== Cavia porcellus PPIB – Peptidyl-prolyl cis-trans isomerase ==

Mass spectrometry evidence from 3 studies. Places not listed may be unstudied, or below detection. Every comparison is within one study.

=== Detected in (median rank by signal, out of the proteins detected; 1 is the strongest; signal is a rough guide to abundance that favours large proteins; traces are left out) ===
sclera [#150 of 6100 (1 study)]
choroid [#200 of 6700 (1 study)]
retina [#560 of 6600 (1 study)]
cochlea [#740 of 1300 (1 study)]

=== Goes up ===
left ventricle free wall of guinea pig hearts; aortic constriction plus isoproterenol heart failure vs sham control: 1.3× (n=4)